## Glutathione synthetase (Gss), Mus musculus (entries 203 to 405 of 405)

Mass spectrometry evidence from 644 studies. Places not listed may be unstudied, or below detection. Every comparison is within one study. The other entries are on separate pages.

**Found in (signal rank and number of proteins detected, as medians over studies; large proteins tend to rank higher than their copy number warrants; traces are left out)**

  embryo head [#2900 of 7400 (1 study)]
  activated B cells [#3000 of 7800 (2 studies, 2700 to 3300)]
  E0771 cells [#2700 of 6000 (1 study)]
  CGR8 cells [#2700 of 6000 (1 study)]
  pancreatic epithelial cells [#2600 of 5400 (1 study)]
  lymph node T cells [#3000 of 7000 (1 study)]
  Purkinje cells [#1800 of 2600 (1 study)]
  activated splenocytes [#2500 of 5000 (1 study)]
  T-cell blasts [#2300 of 4100 (1 study)]
  liver endothelial cells [#2300 of 4100 (1 study)]
  MIN6 cells [#3300 of 8300 (1 study)]
  CD8+ T cells [#3000 of 6800 (10 studies, middle half 2700 to 3200)]
  peritoneal macrophages [#3000 of 6800 (1 study)]
  IMG microglial cells [#3200 of 7700 (2 studies, 2300 to 4200)]
  bone marrow inflammatory monocytes [#3000 of 6700 (1 study)]
  calvaria [#2500 of 4600 (1 study)]
  cortical GFP-negative cells [#2500 of 4700 (1 study)]
  MEF cells [#2700 of 5100 (1 study)]
  retinal progenitor cells [#2600 of 4700 (1 study)]
  anterior presomitic mesoderm [#3200 of 7500 (1 study)]
  natural killer cells [#2500 of 4600 (2 studies, 2000 to 3100)]
  posterior presomitic mesoderm [#3200 of 7400 (1 study)]
  spinal cord macrophages [#3500 of 8400 (1 study)]
  frontal cortex [#2800 of 5400 (2 studies, 1900 to 3700)]
  BMA3.1A7 cells [#2800 of 5500 (1 study)]
  blood progenitor cells [#3500 of 8300 (1 study)]
  granulosa cells [#2200 of 3200 (1 study)]
  alveolar macrophages [#2400 of 4000 (1 study)]
  muscle-tendon junction [#2300 of 3400 (1 study)]
  cytotoxic T cells [#3200 of 6700 (4 studies, 2700 to 3600)]
  circle of Willis [#2500 of 4000 (1 study)]
  cultured hippocampal neurons [#2600 of 4400 (1 study)]
  AML cells [#3000 of 5600 (1 study)]
  γδT17 cells [#3100 of 6100 (1 study)]
  somites [#3500 of 7500 (1 study)]
  Hoxb8 progenitor cells [#2800 of 4800 (1 study)]
  lung neutrophils [#2500 of 3800 (1 study)]
  kidney medullary cells [#2600 of 4200 (1 study)]
  B cells [#3200 of 6000 (3 studies, 2100 to 3300)]
  Pfa1 cells [#2600 of 4100 (1 study)]
  olfactory bulb [#2500 of 3600 (3 studies, 1700 to 3300)]
  embryo [#3100 of 5400 (2 studies, 2500 to 3600)]
  embryonic cerebral cortex [#3300 of 6200 (2 studies, 2900 to 3700)]
  gastric epithelial cells [#2800 of 4400 (1 study)]
  bone marrow neutrophils [#2800 of 4200 (1 study)]
  bone marrow monocytes [#2700 of 4100 (1 study)]
  glomerular endothelial cells [#2700 of 4000 (1 study)]
  mammary xenograft tumor (Homo sapiens with Mus musculus) [#3900 of 8100 (1 study)]
  forebrain excitatory neurons [#3000 of 4700 (1 study)]
  lung adenocarcinoma cells [#3300 of 5500 (1 study)]
  cortical neurons [#3300 of 5500 (4 studies, 2100 to 3700)]
  Ba/F3 cells [#3200 of 5300 (2 studies, 2700 to 3800)]
  mIMCD3 cells [#3300 of 5400 (1 study)]
  marginal zone B cells [#3100 of 4900 (1 study)]
  splenic marginal zone B cells [#3100 of 4900 (1 study)]
  cortical neurons (Mus musculus with West Nile virus) [#3200 of 4800 (1 study)]
  spleen B cells [#3500 of 5900 (2 studies)]
  MutuDC cells [#3700 of 6400 (1 study)]
  ML-1 cells [#4200 of 7000 (1 study)]
  hematopoietic progenitor cells [#4100 of 6600 (1 study)]
  hippocampal graft (Homo sapiens with Mus musculus) [#4500 of 7600 (1 study)]
  primary neurons [#5100 of 9200 (1 study)]

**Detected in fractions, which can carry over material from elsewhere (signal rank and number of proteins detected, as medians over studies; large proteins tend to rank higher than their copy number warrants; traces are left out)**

  liver, post-nuclear supernatant [#240 of 3800 (1 study)]
  mesothelial cells, cytosol [#270 of 4200 (1 study)]
  gonadal white adipocytes, culture medium [#580 of 6900 (1 study)]
  C2C12 cells, cytoplasm [#610 of 6900 (1 study)]
  primary hepatocytes, culture medium [#400 of 2900 (1 study)]
  hepatocytes, culture medium [#280 of 1400 (1 study)]
  dental epithelium, nucleus [#350 of 2000 (1 study)]
  embryonic fibroblasts, cytoplasm [#350 of 2000 (1 study)]
  Renca cells, extracellular vesicles [#230 of 840 (1 study)]
  reprogrammed hepatocytes, culture medium [#440 of 1700 (1 study)]
  astrocytes, culture medium [#660 of 3400 (1 study)]
  kidney, extracted fraction [#620 of 2300 (1 study)]
  pancreatic cancer cells, culture medium [#700 of 2800 (1 study)]
  hepatic stellate cells, cytosol [#750 of 3100 (1 study)]
  brain and spinal cord, myelin [#890 of 4400 (1 study)]
  iKras PDAC cells, OOPS organic phase [#720 of 2600 (1 study)]
  liver, cytoplasm [#1200 of 6600 (1 study)]
  T-cell blasts, T-cell immunological synaptosomes [#870 of 3300 (1 study)]
  bone marrow, cytoplasm [#1300 of 7300 (1 study)]
  9091 pancreatic cancer cells, culture medium [#790 of 2700 (1 study)]
  liver, membranes [#900 of 3500 (1 study)]
  hippocampus, cytosol [#1400 of 7800 (1 study)]
  T-cell blasts, exosomes [#900 of 3100 (1 study)]
  MH-S cells, extracellular vesicles [#1100 of 4300 (1 study)]
  cerebral cortex, synaptoneurosomes [#1500 of 8600 (1 study)]
  gastrocnemius muscle, soluble fraction [#1200 of 4300 (1 study)]
  heart left ventricle, soluble fraction [#1100 of 3800 (1 study)]
  brain microvessels, microvascular fragments [#1800 of 9100 (1 study)]
  small intestinal epithelial cells, cytosol [#1300 of 4900 (1 study)]
  kidney, nuclear extract [#1700 of 7200 (1 study)]
  striatum, synaptosomes [#1800 of 7800 (1 study)]
  cerebral cortex, cytosol [#1900 of 8200 (1 study)]
  C2C12 cells, nucleus [#1700 of 5800 (1 study)]

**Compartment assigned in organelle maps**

  cytosol [kidney, liver, E14TG2a cells]

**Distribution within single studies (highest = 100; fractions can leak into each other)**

  podocytes 100, mesangial cells 41, glomerular endothelial cells 40
  kidney 100, heart 74, skeletal muscle 70, spleen 64, down to lung 40
  kidney 100, liver 34, brain 19
  kidney 100, thymus 56, spleen 29
  blastocyst 100, 4-cell embryo 37, 8-cell embryo 35, morula 34, down to MII oocytes 26
  kidney 100, liver 32, brain 16
  kidney 100, liver 45, large intestine 41, stomach 22, down to bone marrow 8
  sciatic nerve 100, dorsal spinal cord 89, paw skin 46, dorsal root ganglion 40
  fractions of neural stem cells: cytosol 100, whole 54, nucleus 10
  cerebellum 100, septum 66, tectum 62, striatum 61, down to frontal cortex 37
  fractions of 4T1 cells: motile vesicles 100, large extracellular vesicles 87, 2800 g pellet 79, blebbisomes 74, down to small extracellular vesicles 36

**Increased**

  low-quality vs standard-quality feeder layer, medium at 16 h, in conditioned medium of lethally irradiated mouse 3T3-J2 fibroblast feeder cells: 1.9-fold (n=3)
  blastocyst vs full-grown oocyte, in blastocysts from C57BL/6J female x PWK/PhJ male mice, cultured in vitro from 8-cell embryos vs full-grown oocytes of C57BL/6J female mice: 4.9-fold (n=2)
  5 days after Trypanosoma brucei brucei infection vs before infection, in haptoglobin-knockout mice, in blood plasma of haptoglobin-knockout mice: 2.3-fold (n=4)
  4 weeks vs 1 week of age, in brain of C57BL/6J mice: 3-fold (n=9)
  germline Ucp1 knockout vs wild type, in brown adipose tissue of adult mice: 1.4-fold (n=8)
  high-fat diet vs normal chow diet, in interscapular brown adipose tissue of mice: 1.3-fold (n=4)
  12 weeks high-fat diet vs chow diet, in wild type, in brown adipose tissue of mice: 1.5-fold (n=4)
  ZNG1 mutant vs wild type, both with Beng50, in cultured mouse cells with mutant ZNG1 vs cultured mouse cells with wild-type ZNG1: 2.7-fold (n=4)
  day 3 vs day 0 of reprogramming, CYLD-deficient, in mouse embryonic fibroblasts and early iPSC colonies during reprogramming with Yamanaka factors: 1.9-fold (n=3)
  NOD vs B6 strain background, in mouse embryonic stem cell lines cultured in 2i medium without feeders: 1.4-fold (n=9)
  2i + LIF medium vs serum + LIF medium, in 46C mouse embryonic stem cells: 3-fold (n=2)
  4 weeks high-fat diet then 4 weeks chow vs 8 weeks regular chow, in epididymal visceral white adipose tissue of mice: 2.3-fold (n=5)
  Elp3 knockout vs control, both with 50 nM rapamycin, in mouse EPP2 pancreatic cancer cells with doxycycline-induced Cas9: 1.5-fold (n=5)
  50 nM rapamycin (40 h) vs DMSO in Ctu1 knockout cells, in mouse EPP2 pancreatic cancer cells with doxycycline-induced Cas9: 1.5-fold (n=5)
  medium from Atg7 knockout adipocytes vs medium from wild type adipocytes, both on high-fat diet, in medium conditioned for 24 h by gonadal white adipose tissue adipocytes from high-fat-diet-fed mice: 2.5-fold (n=4)
  heterozygous Chchd10 mutant knock-in vs wild type, in heart tissue of mice: 1.7-fold (n=4)
  extracellular Kdo2-lipid A (1 ng/mL, 24 h) vs untreated, in immortalized bone-marrow-derived macrophages from mice: 2-fold (n=3)
  Pam3CSK4 priming then transfected lipid IVa vs untreated, in immortalized bone-marrow-derived macrophages from mice: 1.9-fold (n=3)
  differentiated enterocyte-like state (Wnt inhibition with IWP-2) vs crypt-like state (Wnt stimulation with CHIR99021), in mini-gut organoids grown from mouse Lgr5+ intestinal stem cells in Matrigel: 1.6-fold (n=3)
  differentiated (Wnt inhibition, IWP-2) vs crypt-like (Wnt stimulation, CHIR99021), in mini-gut organoids grown in Matrigel from mouse Lgr5+ intestinal stem cells: 1.6-fold (n=3)
  4-OHT-induced Cdk8 deletion (Cdk8/19 knockout) vs ethanol vehicle, in small intestinal organoids from VillinCreER T2 Cdk8 flox/flox Cdk19 knockout mice: 1.5-fold (n=3)
  4 weeks vs 1 week of age, in kidney of C57BL/6J mice: 2-fold (n=10)
  postnatal day 1 vs embryonic day 15.5, wild type, in whole lenses of postnatal day 1 C57BL/6J mice vs whole lenses of embryonic day 15.5 C57BL/6J mice: 1.7-fold (n=3)
  hepatocyte-specific HyD-LIR-Venus expression (Alb-Cre) vs HyD-LIR flox/flox control without Cre, in livers of 5-week-old HyD-LIR flox/flox mice: 2.7-fold
  Apc/Smad4 intestinal cancer cachexia vs wild-type littermates, females, in liver of C57BL/6N-background mice: 1.3-fold (n=2)
  CCl4 vs olive oil control, in liver of male C57BL/6 mice: 1.3-fold (n=3)
  hepatocyte Tsc1 knockout with RagA GTP vs wild type, in livers of adult female mice after 24 h fasting: 1.5-fold (n=4)
  hepatocyte-specific Atg7 knockout vs control, in cytoplasmic fraction of livers from 3-month-old C57BL/6 mice: 5-fold
  hepatocyte Atg7 knockout with p62 S351A vs control, in cytoplasmic fraction of livers from 3-month-old C57BL/6 mice: 2.7-fold
  high-fat diet vs normal chow diet, in liver of mice: 1.5-fold (n=8)
  Neisseria OMVs (50 µg/mL, 24 h) vs PBS, in mouse macrophages in culture: 1.5-fold (n=3)
  day 21 vs day 7 of osteogenic differentiation, in matrix vesicles isolated from extracellular matrix of MC3T3-E1 mouse osteoblast cultures: 1.9-fold (n=3)
  tirapazamine-resistant subline (kept in 5 µM tirapazamine) vs parental line, in mouse MH22a hepatoma cells: 1.4-fold (n=3)
  valinomycin vs vehicle, in mouse NIH-3T3 fibroblasts: 1.8-fold (n=3)

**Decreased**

  anti-CD40 + IL-4 (40 h) vs naive, in B cells purified from lymph nodes of adult C57BL/6 mice: 1.8-fold (n=3)
  anti-IgM (40 h) vs naive, in B cells purified from lymph nodes of adult C57BL/6 mice: 1.6-fold (n=3)
  anti-IgM + anti-CD40 (40 h) vs naive, in B cells purified from lymph nodes of adult C57BL/6 mice: 1.6-fold (n=3)
  anti-IgM + anti-CD40 + IL-4 (40 h) vs naive, in B cells purified from lymph nodes of adult C57BL/6 mice: 1.6-fold (n=3)
  anti-IgM + IL-4 (40 h) vs naive, in B cells purified from lymph nodes of adult C57BL/6 mice: 1.8-fold (n=3)
  Candida albicans infection (5 days) vs PBS injection, in flow-sorted bone marrow neutrophils of adult mice: 1.9-fold (n=3)
  LPS (48 h) vs unchallenged, mannose receptor knockout mice, in bronchoalveolar lavage fluid of mice: 3.6-fold
  sorafenib vs DMSO, in C2C12 mouse myotubes: 1.6-fold (n=3)
  wild-type C. rodentium-attached cells (6 dpi) vs uninfected, in EpCAM+ colonic epithelial cells sorted from distal colon of C57BL/6 mice: 2.6-fold (n=3)
  CRM12 C. rodentium-attached cells (6 dpi) vs uninfected, in EpCAM+ colonic epithelial cells sorted from distal colon of C57BL/6 mice: 2.4-fold (n=3)
  C. rodentium-attached vs non-attached cells, wild-type infection at 6 dpi, in EpCAM+ colonic epithelial cells sorted from distal colon of C57BL/6 mice: 1.6-fold (n=3)
  C. rodentium-attached vs non-attached cells, CRM12 infection at 6 dpi, in EpCAM+ colonic epithelial cells sorted from distal colon of C57BL/6 mice: 1.5-fold (n=3)
  CYLD-deficient vs wild-type, day 3 of reprogramming, in mouse embryonic fibroblasts and early iPSC colonies during reprogramming with Yamanaka factors: 2.3-fold (n=3)
  CYLD-deficient vs wild-type, day 4 of reprogramming, in mouse embryonic fibroblasts and early iPSC colonies during reprogramming with Yamanaka factors: 3.4-fold (n=3)
  48 h of epiblast-like cell induction vs untreated, in mouse embryonic stem cells (E14TG2a) differentiated towards epiblast-like cells: 3.2-fold (n=4)
  72 h of epiblast-like cell induction vs untreated, in mouse embryonic stem cells (E14TG2a) differentiated towards epiblast-like cells: 4.9-fold (n=4)
  serum/LIF steady state vs 2iL ground state, in mouse E14Tg2a embryonic stem cells: 7.5-fold (n=3)
  epiblast-like stem cells (72 h) vs 2iL ground state, in mouse E14Tg2a embryonic stem cells: 7.1-fold (n=3)
  2iL to serum/LIF for 1 day vs 2iL, in mouse E14Tg2a embryonic stem cells: 2-fold (n=3)
  2iL to serum/LIF for 3 days vs 2iL, in mouse E14Tg2a embryonic stem cells: 6.9-fold (n=3); this study has 3 more such comparisons
  XO vs XX wild type, in female 1.8 XX mouse embryonic stem cells: 2.3-fold (n=6)
  Klhl13 and Dusp9 heterozygous deletion vs XX wild type, in female 1.8 XX mouse embryonic stem cells: 1.8-fold (n=6)
  epiblast-like cells (48 h differentiation) vs naive embryonic stem cells, both wild type, in epiblast-like cells differentiated for 48 h from mouse J1 embryonic stem cells vs naive mouse J1 embryonic stem cells cultured in 2i/LIF: 2.8-fold (n=3)
  96 h vs 0 h, in mouse embryonic stem cell-derived gastruloids: 1.5-fold (n=3)
  120 h vs 0 h, in mouse embryonic stem cell-derived gastruloids: 1.5-fold (n=3)
  wild-type Citrobacter rodentium infection vs uninfected, in intestinal epithelial cells isolated from the colon of mice: 1.6-fold (n=2)
  AEP knockout vs wild type, in kidney lysosomal fractions of mice: 1.9-fold (n=3)
  unilateral ureteral obstruction vs sham operation, in kidney of adult mice: 3.4-fold (n=5)
  p62 S351A knock-in vs p62 wild type, both with hepatocyte Atg7 knockout, in cytoplasmic fraction of livers from 3-month-old C57BL/6 mice: 1.9-fold
  p62 T352A knock-in vs p62 wild type, both with hepatocyte Atg7 knockout, in cytoplasmic fraction of livers from 3-month-old C57BL/6 mice: 3.5-fold
  bleomycin vs saline, in Vcan heterozygous mice, in lung tissue of mice: 1.5-fold (n=3)
  osmotic stress (sucrose 450 mosm/L, 24 h) vs control medium, both mock transfected, in mouse embryonic fibroblast (MEF) cells: 1.8-fold (n=5)
  osmotic stress (sucrose 450 mosm/L, 24 h) vs control medium, both Bpgm knockdown, in mouse embryonic fibroblast (MEF) cells: 2-fold (n=5)
  overfeeding-induced obesity vs ad libitum obesity, in conditioned medium from ex vivo cultured perigonadal adipose tissue of adult male C57BL/6J mice: 2.2-fold (n=5)
  4 weeks vs 1 week of age, in spleen of C57BL/6J mice: 1.6-fold (n=10)
  Stat3 S727 mutant vs wild type, in in vitro differentiated Th17 T cells from mouse: 2.7-fold (n=4)
  HDAC1 knockout vs wild type, under classical Th2 polarisation, in in vitro polarised CD4+ T cells from spleen and lymph nodes of mice: 1.4-fold (n=4)

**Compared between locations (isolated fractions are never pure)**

  MoVes vs small EVs, in extracellular vesicles from mouse 4T1 breast cancer cells: 2.9-fold higher (n=3)
  isolated brain endothelial cells vs full brain tissue, in Mus musculus: 1.8-fold lower (n=4)
  cerebellum vs frontal cortex, in Mus musculus: 2.6-fold higher (n=8)
  secretory progenitors and deep crypt secretory cells vs stem cells, in Mus musculus: 3.8-fold lower (n=3)
  dorsal spinal cord vs dorsal root ganglia, in Mus musculus: 2.2-fold higher (n=6)
  BFP-positive vs reporter-negative cells, in FACS-sorted cells from mouse embryonic stem cell-derived gastruloids: 4.2-fold higher (n=3)
  kidney vs brain, in Mus musculus: 5.2-fold higher (n=2)
  kidney vs brain, in Mus musculus: 6-fold higher (n=2)
  kidney vs liver, ZT4, in Mus musculus nuclear extract: 5.4-fold higher (n=3)
  kidney vs liver, ZT7, in Mus musculus nuclear extract: 8.6-fold higher (n=3)
  kidney vs liver, ZT10, in Mus musculus nuclear extract: 3.6-fold higher (n=3)
  lobule layer 8 vs lobule layer 1, in hepatocytes sorted by CD73 and E-cadherin from mouse liver: 1.6-fold higher (n=5)
  liver vs kidney, in Mus musculus: 1.8-fold lower (n=4)
  liver vs brain, in Mus musculus: 1.8-fold higher (n=2)
  liver vs brain, in Mus musculus: 1.9-fold higher (n=2)
  lung vs kidney, in Mus musculus: quantified only in kidney (n=3)
  lung vs liver, ZT10, in Mus musculus nuclear extract: 2.7-fold lower (n=3)
  nucleus vs whole cell input, in mouse neural stem cells: 4.6-fold lower (n=4)
  nucleus vs cytosol, in mouse neural stem cells: 8.6-fold lower (n=4)
  podocytes vs endothelial cells, in Mus musculus: 2.3-fold higher (n=5)
  TIS vs parental cell lysate, in Mus musculus T-cell blasts: 5.6-fold higher (n=3)
  exosomes vs parental cell lysate, in Mus musculus T-cell blasts: 11-fold higher (n=3)
  TIS vs parental cell lysate, in Mus musculus T-cell blasts: 9.3-fold higher (n=3)
  exosomes vs parental cell lysate, in Mus musculus T-cell blasts: 2.9-fold higher (n=3)
  thymus vs spleen, in Mus musculus: 1.7-fold higher (n=3)